Os05g0163700, Glutaryl-CoA dehydrogenase in Oryza sativa

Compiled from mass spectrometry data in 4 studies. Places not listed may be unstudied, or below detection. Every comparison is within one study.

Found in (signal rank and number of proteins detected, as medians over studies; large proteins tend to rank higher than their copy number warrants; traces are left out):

- seedling  rank 1100 of 4200 (1 study)
- leaf  rank 2300 of 7500 (3 studies, 2300 to 2400)
- seed  rank 2600 of 6000 (1 study)

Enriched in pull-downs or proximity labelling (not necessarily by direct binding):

- pull-down from GPX1-overexpressing line vs wild type, in pull-downs from native extracts of 2-week-old rice seedlings: 5.2-fold (n=3)